**YML6 – Large ribosomal subunit protein uL4m in Candida albicans [A0A1D8PQQ9]**

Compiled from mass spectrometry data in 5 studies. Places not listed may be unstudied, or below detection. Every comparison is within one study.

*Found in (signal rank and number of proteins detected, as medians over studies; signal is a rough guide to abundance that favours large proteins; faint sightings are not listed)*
cultured cells	#1000 of 3600 (3 studies, 970 to 1900)
bone marrow-derived macrophages (Mus musculus with Candida albicans)	#3700 of 9300 (1 study)

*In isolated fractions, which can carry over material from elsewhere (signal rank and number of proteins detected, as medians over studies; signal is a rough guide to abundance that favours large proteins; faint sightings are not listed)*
cultured cells, mitochondria	#380 of 2000 (1 study)